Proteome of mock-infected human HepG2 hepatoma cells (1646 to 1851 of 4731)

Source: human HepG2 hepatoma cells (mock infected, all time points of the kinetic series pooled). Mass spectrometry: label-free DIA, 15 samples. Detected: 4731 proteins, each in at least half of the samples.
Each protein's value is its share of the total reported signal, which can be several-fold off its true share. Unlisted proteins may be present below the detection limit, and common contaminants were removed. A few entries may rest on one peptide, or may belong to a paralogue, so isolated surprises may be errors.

| Gene | Protein | Amount (ppm) | Seen in |
| --- | --- | --- | --- |
| CEMIP2 | Cell surface hyaluronidase CEMIP2 | 89 | 15/15 |
| VCL | Vinculin | 89 | 15/15 |
| PNN | Pinin | 89 | 15/15 |
| SLC27A4 | Long-chain fatty acid transport protein 4 | 89 | 15/15 |
| SLC25A22 | Mitochondrial glutamate carrier 1 | 89 | 15/15 |
| YME1L1 | ATP-dependent zinc metalloprotease YME1L1 | 89 | 15/15 |
| COL6A3 | Collagen alpha-3(VI) chain | 89 | 15/15 |
| AATF | Protein AATF | 89 | 15/15 |
| PRPSAP2 | Phosphoribosyl pyrophosphate synthase-associated protein 2 | 89 | 14/15 |
| TMEM120A | Transmembrane protein 120A | 89 | 15/15 |
| NACA |  | 89 | 15/15 |
| PPOX | Protoporphyrinogen oxidase | 88 | 15/15 |
| PRRC1 | Protein PRRC1 | 88 | 15/15 |
| ADD3 | Gamma-adducin | 88 | 15/15 |
| UPF1 | Regulator of nonsense transcripts 1 | 88 | 15/15 |
| TMEM106B | Transmembrane protein 106B | 88 | 15/15 |
| ARMC10 | Armadillo repeat-containing protein 10 | 88 | 15/15 |
| ACAD10 | Acyl-CoA dehydrogenase family member 10 | 88 | 15/15 |
| PDHX | Pyruvate dehydrogenase protein X component, mitochondrial | 88 | 15/15 |
| ARHGAP1 | Rho GTPase-activating protein 1 | 88 | 15/15 |
| OSTC | Oligosaccharyltransferase complex subunit OSTC | 88 | 13/15 |
| GDE1 | Glycerophosphodiester phosphodiesterase 1 | 88 | 15/15 |
| QKI | KH domain-containing RNA-binding protein QKI | 88 | 15/15 |
| DYNC1I2 | Cytoplasmic dynein 1 intermediate chain 2 | 88 | 15/15 |
| EMC3 | ER membrane protein complex subunit 3 | 88 | 15/15 |
| INSR | Insulin receptor | 88 | 15/15 |
| UBAC2 | Ubiquitin-associated domain-containing protein 2 | 87 | 15/15 |
| SPATA20 | Spermatogenesis-associated protein 20 | 87 | 15/15 |
| ARPC1B | Actin-related protein 2/3 complex subunit 1B | 87 | 15/15 |
| SLC39A7 | Zinc transporter SLC39A7 | 87 | 15/15 |
| ARG2 | Arginase-2, mitochondrial | 87 | 15/15 |
| EIF3K | Eukaryotic translation initiation factor 3 subunit K | 87 | 15/15 |
| GNG4 | Guanine nucleotide-binding protein G(I)/G(S)/G(O) subunit gamma-4 | 87 | 15/15 |
| SLC39A11 | Zinc transporter ZIP11 | 87 | 15/15 |
| PSPC1 | Paraspeckle component 1 | 87 | 15/15 |
| RPS6 | Small ribosomal subunit protein eS6 | 87 | 15/15 |
| MFN1 | Mitofusin-1 | 87 | 15/15 |
| PRODH2 | Hydroxyproline dehydrogenase | 87 | 15/15 |
| RPL24 | Large ribosomal subunit protein eL24 | 87 | 15/15 |
| BCS1L | Mitochondrial chaperone BCS1 | 87 | 15/15 |
| MACROH2A2 | Core histone macro-H2A.2 | 87 | 15/15 |
| MYO1C | Unconventional myosin-Ic | 87 | 15/15 |
| HGD | Homogentisate 1,2-dioxygenase | 87 | 15/15 |
| PFDN6 | Prefoldin subunit 6 | 86 | 15/15 |
| ENTPD5 | Nucleoside diphosphate phosphatase ENTPD5 | 86 | 15/15 |
| THOC1 | THO complex subunit 1 | 86 | 15/15 |
| RAB5A | Ras-related protein Rab-5A | 86 | 13/15 |
| MMGT1 | ER membrane protein complex subunit 5 | 86 | 15/15 |
| STK11IP | Serine/threonine-protein kinase 11-interacting protein | 86 | 15/15 |
| F2 | Prothrombin | 86 | 15/15 |
| DDX54 | ATP-dependent RNA helicase DDX54 | 86 | 15/15 |
| CBX3 | Chromobox protein homolog 3 | 86 | 15/15 |
| MTHFD1 | C-1-tetrahydrofolate synthase, cytoplasmic | 86 | 15/15 |
| ERG28 | Ergosterol biosynthetic protein 28 homolog | 86 | 15/15 |
| NADK2 | NAD kinase 2, mitochondrial | 86 | 15/15 |
| ABCC2 | ATP-binding cassette sub-family C member 2 | 86 | 15/15 |
| MTREX | Exosome RNA helicase MTR4 | 86 | 15/15 |
| ALG5 | Dolichyl-phosphate beta-glucosyltransferase | 85 | 15/15 |
| PIP4P1 | Type 1 phosphatidylinositol 4,5-bisphosphate 4-phosphatase | 85 | 15/15 |
| RBM17 | Splicing factor 45 | 85 | 15/15 |
| CNPY3 | Protein canopy homolog 3 | 85 | 15/15 |
| SEC16A | Protein transport protein Sec16A | 85 | 15/15 |
| TARS1 | Threonine--tRNA ligase 1, cytoplasmic | 85 | 15/15 |
| MBOAT7 | Membrane-bound acylglycerophosphatidylinositol O-acyltransferase MBOAT7 | 85 | 15/15 |
| PPA1 | Inorganic pyrophosphatase | 85 | 15/15 |
| AHSA1 | Activator of 90 kDa heat shock protein ATPase homolog 1 | 85 | 15/15 |
| PUM3 | Pumilio homolog 3 | 85 | 15/15 |
| KRR1 | KRR1 small subunit processome component homolog | 84 | 15/15 |
| LRP1 | Prolow-density lipoprotein receptor-related protein 1 | 84 | 15/15 |
| POLG2 | DNA polymerase subunit gamma-2 | 84 | 15/15 |
| PSMD4 | 26S proteasome non-ATPase regulatory subunit 4 | 84 | 15/15 |
| MAN2A1 | Alpha-mannosidase 2 | 84 | 15/15 |
| PTPRF | Receptor-type tyrosine-protein phosphatase F | 84 | 15/15 |
| PREB | Guanine nucleotide-exchange factor SEC12 | 84 | 15/15 |
| GPAT3 | Glycerol-3-phosphate acyltransferase 3 | 84 | 15/15 |
| SEC24C | Protein transport protein Sec24C | 84 | 15/15 |
| LYPLA2 | Acyl-protein thioesterase 2 | 84 | 15/15 |
| MECP2 | Methyl-CpG-binding protein 2 | 84 | 15/15 |
| RPF2 | Ribosome production factor 2 homolog | 84 | 15/15 |
| ITGAV | Integrin alpha-V | 84 | 15/15 |
| NLN | Neurolysin, mitochondrial | 84 | 15/15 |
| CRYL1 | Lambda-crystallin homolog | 83 | 15/15 |
| ARCN1 | Coatomer subunit delta | 83 | 15/15 |
| CPSF7 | Cleavage and polyadenylation specificity factor subunit 7 | 83 | 15/15 |
| ASS1 | Argininosuccinate synthase | 83 | 15/15 |
| TFB2M | Dimethyladenosine transferase 2, mitochondrial | 83 | 15/15 |
| CTNNA1 | Catenin alpha-1 | 83 | 15/15 |
| LUC7L2 | Putative RNA-binding protein Luc7-like 2 | 83 | 15/15 |
| EIF3F | Eukaryotic translation initiation factor 3 subunit F | 83 | 15/15 |
| RBBP4 | Histone-binding protein RBBP4 | 83 | 15/15 |
| EBP | 3-beta-hydroxysteroid-Delta(8),Delta(7)-isomerase | 83 | 15/15 |
| NPTN | Neuroplastin | 83 | 15/15 |
| POLR2B | DNA-directed RNA polymerase II subunit RPB2 | 83 | 15/15 |
| PDE12 | 2',5'-phosphodiesterase 12 | 83 | 15/15 |
| KDELR1 | ER lumen protein-retaining receptor 1 | 83 | 15/15 |
| SSRP1 | FACT complex subunit SSRP1 | 83 | 15/15 |
| SRP68 | Signal recognition particle subunit SRP68 | 83 | 15/15 |
| GOLIM4 | Golgi integral membrane protein 4 | 83 | 15/15 |
| STOM | Stomatin | 82 | 15/15 |
| PARP4 | Protein mono-ADP-ribosyltransferase PARP4 | 82 | 15/15 |
| MAPRE1 | Microtubule-associated protein RP/EB family member 1 | 82 | 15/15 |
| ARMH3 | Armadillo-like helical domain-containing protein 3 | 82 | 12/15 |
| CHCHD4 | Mitochondrial intermembrane space import and assembly protein 40 | 82 | 15/15 |
| NARS2 | Asparaginyl-tRNA synthetase | 82 | 15/15 |
| GOLGA7 | Golgin subfamily A member 7 | 82 | 15/15 |
| BRI3BP | BRI3-binding protein | 82 | 15/15 |
| HSPG2 | Basement membrane-specific heparan sulfate proteoglycan core protein | 82 | 15/15 |
| UTP6 | U3 small nucleolar RNA-associated protein 6 homolog | 82 | 15/15 |
| XPO7 | Exportin-7 | 82 | 14/15 |
| TRIM47 | E3 ubiquitin-protein ligase TRIM47 | 82 | 15/15 |
| MCEE | Methylmalonyl-CoA epimerase, mitochondrial | 81 | 15/15 |
| HSD3B7 | 3 beta-hydroxysteroid dehydrogenase type 7 | 81 | 15/15 |
| SQLE | Squalene monooxygenase | 81 | 15/15 |
| NECTIN2 | Nectin-2 | 81 | 15/15 |
| EIF5B | Eukaryotic translation initiation factor 5B | 81 | 15/15 |
| FUBP3 | Far upstream element-binding protein 3 | 81 | 15/15 |
| NOA1 | Nitric oxide-associated protein 1 | 81 | 15/15 |
| ADD1 | Alpha-adducin | 81 | 15/15 |
| DPP3 | Dipeptidyl peptidase 3 | 81 | 15/15 |
| PSMD9 | 26S proteasome non-ATPase regulatory subunit 9 | 81 | 15/15 |
| LRRC1 | Leucine-rich repeat-containing protein 1 | 81 | 15/15 |
| COL18A1 | Collagen alpha-1(XVIII) chain | 81 | 15/15 |
| PCBD1 | Pterin-4-alpha-carbinolamine dehydratase | 81 | 15/15 |
| GNAS |  | 80 | 15/15 |
| DPM3 | Dolichol-phosphate mannosyltransferase subunit 3 | 80 | 15/15 |
| NPEPPS | Puromycin-sensitive aminopeptidase | 80 | 15/15 |
| MRM1 | rRNA methyltransferase 1, mitochondrial | 80 | 15/15 |
| HSD17B7 | 3-keto-steroid reductase/17-beta-hydroxysteroid dehydrogenase 7 | 80 | 15/15 |
| NT5C3A | Cytosolic 5'-nucleotidase 3A | 80 | 15/15 |
| VPS13C | Intermembrane lipid transfer protein VPS13C | 80 | 15/15 |
| ATP6AP1 | V-type proton ATPase subunit S1 | 80 | 15/15 |
| RPRD1B | Regulation of nuclear pre-mRNA domain-containing protein 1B | 80 | 15/15 |
| SMARCB1 | SWI/SNF-related matrix-associated actin-dependent regulator of chromatin subfamily B member 1 | 80 | 15/15 |
| PDAP1 | 28 kDa heat- and acid-stable phosphoprotein | 80 | 13/15 |
| SNX5 | Sorting nexin-5 | 80 | 15/15 |
| RPL21 | Large ribosomal subunit protein eL21 | 80 | 15/15 |
| PRPF40A | Pre-mRNA-processing factor 40 homolog A | 80 | 15/15 |
| PRORP | Mitochondrial ribonuclease P catalytic subunit | 80 | 15/15 |
| USP7 | Ubiquitin carboxyl-terminal hydrolase 7 | 80 | 15/15 |
| RRP7A | Ribosomal RNA-processing protein 7 homolog A | 80 | 15/15 |
| STXBP3 | Syntaxin-binding protein 3 | 79 | 15/15 |
| POLR2I | DNA-directed RNA polymerase II subunit RPB9 | 79 | 15/15 |
| CPPED1 | Serine/threonine-protein phosphatase CPPED1 | 79 | 15/15 |
| SORL1 | Sortilin-related receptor | 79 | 15/15 |
| FTCD | Formimidoyltransferase-cyclodeaminase | 79 | 15/15 |
| EIF4A2 | Eukaryotic initiation factor 4A-II | 79 | 15/15 |
| NUP85 | Nuclear pore complex protein Nup85 | 79 | 15/15 |
| RAB22A | Ras-related protein Rab-22A | 79 | 15/15 |
| RDX | Radixin | 79 | 15/15 |
| ZDHHC17 | Palmitoyltransferase ZDHHC17 | 79 | 15/15 |
| DDX52 | Probable ATP-dependent RNA helicase DDX52 | 79 | 15/15 |
| CMAS | N-acylneuraminate cytidylyltransferase | 79 | 15/15 |
| FGB | Fibrinogen beta chain | 79 | 15/15 |
| PDHA1 | Pyruvate dehydrogenase E1 component subunit alpha, somatic form, mitochondrial | 79 | 15/15 |
| ANK2 | Ankyrin-2 | 79 | 15/15 |
| GRN | Progranulin | 79 | 15/15 |
| PLXNB2 | Plexin-B2 | 79 | 15/15 |
| NXF1 | Nuclear RNA export factor 1 | 78 | 15/15 |
| NDUFA7 | NADH dehydrogenase [ubiquinone] 1 alpha subcomplex subunit 7 | 78 | 15/15 |
| ZW10 | Centromere/kinetochore protein zw10 homolog | 78 | 15/15 |
| GOLM2 | Protein GOLM2 | 78 | 15/15 |
| COIL | Coilin | 78 | 15/15 |
| FAM114A2 | Protein FAM114A2 | 78 | 15/15 |
| ACP2 | Lysosomal acid phosphatase | 78 | 15/15 |
| LRRC47 | Leucine-rich repeat-containing protein 47 | 78 | 15/15 |
| PLOD2 | Procollagen-lysine,2-oxoglutarate 5-dioxygenase 2 | 78 | 15/15 |
| SRC | Proto-oncogene tyrosine-protein kinase Src | 78 | 15/15 |
| KAT6B | Histone acetyltransferase KAT6B | 78 | 15/15 |
| METTL17 | Ribosome assembly protein METTL17, mitochondrial | 78 | 15/15 |
| SGPL1 | Sphingosine-1-phosphate lyase 1 | 78 | 15/15 |
| ECE1 | Endothelin-converting enzyme 1 | 78 | 15/15 |
| NT5E | 5'-nucleotidase | 78 | 15/15 |
| TIMP1 | Metalloproteinase inhibitor 1 | 78 | 15/15 |
| PAIP1 | Polyadenylate-binding protein-interacting protein 1 | 78 | 14/15 |
| CORO1B | Coronin-1B | 78 | 15/15 |
| TTLL12 | Tubulin--tyrosine ligase-like protein 12 | 78 | 15/15 |
| CLUH | Clustered mitochondria protein homolog | 78 | 14/15 |
| COPZ1 | Coatomer subunit zeta-1 | 78 | 13/15 |
| MSMO1 | Methylsterol monooxygenase 1 | 77 | 15/15 |
| GRPEL2 | GrpE protein homolog 2, mitochondrial | 77 | 15/15 |
| COG6 | Conserved oligomeric Golgi complex subunit 6 | 77 | 15/15 |
| MPRIP | Myosin phosphatase Rho-interacting protein | 77 | 15/15 |
| LSG1 | Large subunit GTPase 1 homolog | 77 | 15/15 |
| DNASE2 | Deoxyribonuclease-2-alpha | 77 | 15/15 |
| EIF3J | Eukaryotic translation initiation factor 3 subunit J | 77 | 15/15 |
| UCHL3 | Ubiquitin carboxyl-terminal hydrolase isozyme L3 | 77 | 15/15 |
| OTUB1 | Ubiquitin thioesterase OTUB1 | 77 | 15/15 |
| SULT1A1 | Sulfotransferase 1A1 | 77 | 15/15 |
| CHCHD6 | MICOS complex subunit MIC25 | 76 | 15/15 |
| SARNP | SAP domain-containing ribonucleoprotein | 76 | 15/15 |
| TAP2 | Antigen peptide transporter 2 | 76 | 15/15 |
| DDX10 | Probable ATP-dependent RNA helicase DDX10 | 76 | 15/15 |
| NBAS | NBAS subunit of NRZ tethering complex | 76 | 15/15 |
| DDX50 | ATP-dependent RNA helicase DDX50 | 76 | 15/15 |
| NACC1 | Nucleus accumbens-associated protein 1 | 76 | 8/15 |
| CHMP6 | Charged multivesicular body protein 6 | 76 | 15/15 |
| GTF3C3 | General transcription factor 3C polypeptide 3 | 76 | 15/15 |
| KPNA4 | Importin subunit alpha-3 | 76 | 15/15 |
| BTN2A1 | Butyrophilin subfamily 2 member A1 | 76 | 15/15 |
| GHDC | GH3 domain-containing protein | 76 | 15/15 |
| NDUFA2 | NADH dehydrogenase [ubiquinone] 1 alpha subcomplex subunit 2 | 76 | 15/15 |
| NANS | N-acetylneuraminate-9-phosphate synthase | 76 | 15/15 |
| RBM15B | Putative RNA-binding protein 15B | 76 | 12/15 |
| OXNAD1 | Oxidoreductase NAD-binding domain-containing protein 1 | 76 | 15/15 |
| PCYT2 | Ethanolamine-phosphate cytidylyltransferase | 75 | 15/15 |
| BAX | Apoptosis regulator BAX | 75 | 15/15 |